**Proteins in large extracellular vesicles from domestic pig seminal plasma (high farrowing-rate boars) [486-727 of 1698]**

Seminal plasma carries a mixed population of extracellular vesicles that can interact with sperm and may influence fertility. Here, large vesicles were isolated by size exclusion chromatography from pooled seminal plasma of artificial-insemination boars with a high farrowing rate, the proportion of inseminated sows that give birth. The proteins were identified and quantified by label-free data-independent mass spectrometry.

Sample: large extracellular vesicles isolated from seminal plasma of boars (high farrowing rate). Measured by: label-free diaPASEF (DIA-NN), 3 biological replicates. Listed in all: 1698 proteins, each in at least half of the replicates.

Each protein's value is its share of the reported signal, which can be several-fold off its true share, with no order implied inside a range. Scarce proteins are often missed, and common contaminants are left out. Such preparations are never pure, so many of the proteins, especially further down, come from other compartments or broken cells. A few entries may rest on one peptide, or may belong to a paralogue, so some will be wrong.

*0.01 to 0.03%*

| gene | protein |
| --- | --- |
| A0A286ZNH2 | Glutathione S-transferase |
| A0A480IRX8 | Tumor susceptibility gene 101 protein |
| A0A4X1UNZ3 | Interleukin-1 |
| A0A4X1V1L1 | RNA-directed DNA polymerase |
| A0A8D0KAB6 | UPAR/Ly6 domain-containing protein |
| A0A8D0PWY2 | UBC core domain-containing protein |
| A0A8D0Z467 | SSD domain-containing protein |
| A0A8D0ZKN2 | Annexin |
| A0A8D1G527 | Inter-alpha-trypsin inhibitor heavy chain H4 |
| A0A8D1HKJ9 | CCN family member 5 |
| A0A8D1WZQ9 | Mucin-2-like |
| AAMDC | Mth938 domain-containing protein |
| ABCB5 | ATP binding cassette subfamily B member 5 |
| ABI1 | Abl interactor 1 |
| ACP1 | Low molecular weight phosphotyrosine protein phosphatase |
| ACTN4 | Actinin, alpha 4 |
| ADAM10 | Disintegrin and metalloproteinase domain-containing protein 10 |
| ADAM3A | ADAM metallopeptidase domain 3A (cyritestin 1) |
| ADAM5 | Disintegrin and metalloprotease domain-containing protein 5 |
| AFDN | Afadin |
| AKR7A2 | Aldo-keto reductase family 7 member A2 |
| ALDOC | Fructose-bisphosphate aldolase |
| APEH | Acylamino-acid-releasing enzyme |
| APLP2 |  |
| APOA1 | Apolipoprotein A-I |
| APOA1BP | NAD(P)H-hydrate epimerase |
| ARF4 | ADP ribosylation factor 4 |
| ARF6 | ADP-ribosylation factor-like protein 14 |
| ARPC2 | Arp2/3 complex 34 kDa subunit |
| ARPC5L | Actin-related protein 2/3 complex subunit 5 |
| ASRGL1 | Isoaspartyl peptidase/L-asparaginase |
| ATP13A4 | Cation-transporting ATPase |
| ATP13A5 | Cation-transporting ATPase |
| ATP6V1B2 | Vacuolar proton pump subunit B |
| ATP6V1D | V-type proton ATPase subunit D |
| B4GALT1 | Beta-1,4-galactosyltransferase |
| BLVRB | Flavin reductase (NADPH) |
| BROX | BRO1 domain-containing protein BROX |
| BTD | Biotinidase |
| C7H6orf132 | Chromosome 7 C6orf132 homolog |
| CAND1 | Cullin-associated and neddylation-dissociated 1 |
| CAP1 | Adenylyl cyclase-associated protein |
| CAPG |  |
| CAPG | Macrophage-capping protein |
| CARKD | ATP-dependent (S)-NAD(P)H-hydrate dehydratase |
| CASP3 | Caspase-3 |
| CCT3 | T-complex protein 1 subunit gamma |
| CD151 | Tetraspanin |
| CDK2 |  |
| CDV3 | CDV3 homolog |
| CHMP1A | Charged multivesicular body protein 1A |
| CHMP6 | Charged multivesicular body protein 6 |
| CLPSL2 |  |
| CLSTN1 | Calsyntenin-1 |
| CMTM2 | CKLF like MARVEL transmembrane domain containing 2 |
| CNDP1 | Carnosine dipeptidase 1 |
| COTL1 | Coactosin-like protein |
| CPE | Carboxypeptidase E |
| CRACDL | CRACD like |
| CREG1 | Cellular repressor of E1A stimulateds 1 |
| CRISP1 | Cysteine rich secretory protein 1 |
| CRKL | Crk-like protein |
| CSNK1G1 |  |
| CTBS | Di-N-acetylchitobiase |
| CTSA | Carboxypeptidase |
| CTSH | Pro-cathepsin H |
| CTSV | Cathepsin V |
| CYSTM1 | Cysteine-rich and transmembrane domain-containing protein 1 |
| DBNL | Drebrin like |
| DCXR | L-xylulose reductase |
| DEF6 | IRF4-binding protein |
| DHDH | Trans-1,2-dihydrobenzene-1,2-diol dehydrogenase |
| DNAH14 | Dynein axonemal heavy chain 14 |
| DNAJA2 | DnaJ homolog subfamily A member 2 |
| DOP1B | DOP1 leucine zipper like protein B |
| DPP3 | Dipeptidyl peptidase 3 |
| DYNLL2 | Dynein light chain |
| E3 |  |
| ECHDC1 | Ethylmalonyl-CoA decarboxylase |
| EEF1D | Nicotinate phosphoribosyltransferase |
| EHD1 | EH domain-containing protein 1 |
| ENOSF1 | Mitochondrial enolase superfamily member 1 |
| env | Envelope glycoprotein |
| EPN1 | Epsin 1 |
| FDPS |  |
| FKBP3 | peptidylprolyl isomerase |
| FLNB | Filamin B |
| FRK | Tyrosine-protein kinase |
| FSHR |  |
| FUCA1 | Alpha-L-fucosidase |
| FUCA2 | Alpha-L-fucosidase |
| GALM | Galactose mutarotase |
| GANAB | Neutral alpha-glucosidase AB |
| GAS6 | Growth arrest-specific protein 6 |
| GFUS | GDP-L-fucose synthase |
| GGCT | Gamma-glutamylcyclotransferase |
| GK5 | Glycerol kinase 5 |
| GLA | Alpha-galactosidase |
| GLO1 | Lactoylglutathione lyase |
| GMFB | Glia maturation factor beta |
| GMPPB | Mannose-1-phosphate guanylyltransferase catalytic subunit beta |
| GOLM1 | Golgi membrane protein 1 |
| GPRC5B | G protein-coupled receptor class C group 5 member B |
| GPX6 | Glutathione peroxidase |
| GRHPR | Glyoxylate reductase/hydroxypyruvate reductase |
| GRIN2A | Glutamate receptor |
| GSR | Glutathione reductase |
| GSTA1 |  |
| GUCY1B1 | Guanylate cyclase soluble subunit beta-1 |
| HAGH | Hydroxyacylglutathione hydrolase, mitochondrial |
| HARS1 | Histidine--tRNA ligase, cytoplasmic |
| HBB |  |
| HEBP1 |  |
| HPCAL1 | Hippocalcin-like protein 1 |
| HSP90AB1 | Heat shock protein 90 alpha family class B member 1 |
| HYOU1 | Hypoxia up-regulated protein 1 |
| IDUA | Alpha-L-iduronidase |
| IPO5 | Importin 5 |
| ISYNA1 | Inositol-3-phosphate synthase 1 |
| ITPA | Inosine triphosphate pyrophosphatase |
| KRT19 | Keratin, type I cytoskeletal 19 |
| LAMP1 | Lysosome-associated membrane glycoprotein 1 |
| LANCL1 | Glutathione S-transferase LANCL1 |
| LGALS1 | Galectin 1 |
| LGALS3BP | Galectin-3-binding protein |
| LIMA1 | LIM domain and actin binding 1 |
| LMAN1 | Lectin, mannose binding 1 |
| LOC100525589 | Disintegrin and metalloproteinase domain-containing protein 20-like |
| LOC100738684 | Malignant T-cell-amplified sequence |
| LOC110255172 | Acyl-coenzyme A amino acid N-acyltransferase 2-like |
| LYN | Tyrosine-protein kinase |
| LZTFL1 | Leucine zipper transcription factor-like protein 1 |
| MAP2K1 | Dual specificity mitogen-activated protein kinase kinase 1 |
| MAPRE1 | Microtubule-associated protein RP/EB family member 1 |
| MAT2A | S-adenosylmethionine synthase |
| MGAT1 | Alpha-1,3-mannosyl-glycoprotein 2-beta-N-acetylglucosaminyltransferase |
| MOGS | Mannosyl-oligosaccharide glucosidase |
| MTHFR | Methylenetetrahydrofolate reductase |
| MUC4 | Mucin 4 transcript variant 4 |
| MYH9 | Myosin-9 |
| NANS | N-acetylneuraminate-9-phosphate synthase |
| NCKAP1 | Nck-associated protein 1 |
| NUCB1 | Nucleobindin-1 |
| NUDCD2 |  |
| OS9 | Endoplasmic reticulum lectin |
| OSTF1 | Osteoclast-stimulating factor 1 |
| P4HB | Protein disulfide-isomerase |
| PAFAH1B1 | Platelet-activating factor acetylhydrolase IB subunit alpha |
| PAFAH1B3 | Platelet-activating factor acetylhydrolase IB subunit alpha1 |
| PAK2 | non-specific serine/threonine protein kinase |
| PAK3 | non-specific serine/threonine protein kinase |
| PAK4 | non-specific serine/threonine protein kinase |
| PCBP2 | Poly(rC) binding protein 2 |
| PCMT1 | Protein-L-isoaspartate O-methyltransferase |
| PDGFA | Platelet-derived growth factor subunit A |
| PDIA3 |  |
| PEBP4 | Phosphatidylethanolamine binding protein 4 |
| PGAM1 | Phosphoglycerate mutase |
| PGD | 6-phosphogluconate dehydrogenase, decarboxylating |
| PGLS | 6-phosphogluconolactonase |
| PKD2L2 | Polycystin 2 like 2, transient receptor potential cation channel |
| PLCB4 | 1-phosphatidylinositol 4,5-bisphosphate phosphodiesterase |
| PLEKHF2 | Pleckstrin homology domain-containing family F member 2 |
| PLP2 | Proteolipid protein 2 |
| PLSCR1 | Phospholipid scramblase |
| PNPO | Pyridoxine-5'-phosphate oxidase |
| PNRC1 | Proline rich nuclear receptor coactivator 1 |
| PPM1B | Protein phosphatase 1B |
| PPP2R1A | Protein phosphatase 2 scaffold subunit Aalpha |
| PRKAR1A | cAMP-dependent protein kinase type I-alpha regulatory subunit |
| PSME1 | Proteasome activator complex subunit 1 |
| PTGES3 | Prostaglandin E synthase 3 |
| PTP4A1 | Protein tyrosine phosphatase 4A1 |
| Q27HS3 | Vascular smooth muscle alpha-actin |
| RAB1A | small monomeric GTPase |
| RAB33B | small monomeric GTPase |
| RAB5A | RAB5A, member RAS onco family |
| RAD23B | UV excision repair protein RAD23 |
| RALB | small monomeric GTPase |
| RAP2A | Ras-related protein Rap-2 |
| RBBP9 | Serine hydrolase RBBP9 |
| RGN | Regucalcin |
| ROCK1 | Rho-associated protein kinase 1 |
| SCAMP2 | Secretory carrier-associated membrane protein |
| SCARB1 | Scavenger receptor class B member 1 |
| SDF4 | 45 kDa calcium-binding protein |
| SEC14L2 | SEC14 like lipid binding 2 |
| SEMA3A |  |
| SERPINB1 | Serpin family B member 1 |
| SERPINI1 | Serpin family I member 1 |
| SLC13A2 | Solute carrier family 13 member 2 |
| SLC24A2 | Solute carrier family 24 member 2 |
| SLC3A1 | Amino acid transporter heavy chain SLC3A1 |
| SLC3A2 | Amino acid transporter heavy chain SLC3A2 |
| SLC4A8 | Anion exchange protein |
| SLC52A3 | Riboflavin transporter |
| SLC9A3 | Sodium/hydrogen exchanger |
| SMS | Spermine synthase |
| SMURF1 |  |
| SNAP23 | Synaptosomal-associated protein |
| SND1 | Staphylococcal nuclease domain-containing protein |
| SNX12 | Sorting nexin 12 |
| SNX5 | Sorting nexin |
| SPAG11 | Sperm associated antigen 11 |
| SPR | Sepiapterin reductase |
| SRC |  |
| STAMBP | STAM-binding protein |
| SUMO2 |  |
| TBCA | Tubulin-specific chaperone A |
| TES |  |
| TFG | Trafficking from ER to golgi regulator |
| TIMP2 | Metalloproteinase inhibitor 2 |
| TJP2 | Tight junction protein 2 |
| TKFC | Triokinase/FMN cyclase |
| TKT | Transketolase |
| TLR2 | Toll-like receptor 2 |
| TMEM30B | Cell cycle control protein |
| TMOD3 | Tropomodulin 3 |
| TOM1 | Target of myb1 membrane trafficking protein |
| TOR1AIP2 | Torsin 1A interacting protein 2 |
| TPK1 | Thiamine pyrophosphokinase |
| TUBA4A | Tubulin alpha chain |
| TUBB | Tubulin beta chain |
| TUBB4B | Tubulin beta chain |
| UBE2D2 |  |
| UBE2M | NEDD8-conjugating enzyme UBC12 |
| ULK3 | non-specific serine/threonine protein kinase |
| VPS26A | VPS26, retromer complex component A |
| VPS4B | vesicle-fusing ATPase |
| WASF2 | Wiskott-Aldrich syndrome protein family member |
| WBP2 | WW domain binding protein 2 |
| YES1 | Tyrosine-protein kinase |
| YKT6 | YKT6 v-SNARE homolog |
| YWHAG | Tyrosine 3-monooxygenase/tryptophan 5-monooxygenase activation protein gamma |

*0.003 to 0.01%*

| symbol | protein |
| --- | --- |
| ACYP1 | Acylphosphatase |
| ATP9A | Phospholipid-transporting ATPase |
| GBA1 | Glucosylceramidase |
| ISG15 | Ubiquitin-like protein ISG15 |
| LPP | Zyxin |
| RNASE12 | Inactive ribonuclease-like protein 10 |
| SPEG | non-specific serine/threonine protein kinase |
| VPS25 | Vacuolar protein-sorting-associated protein 25 |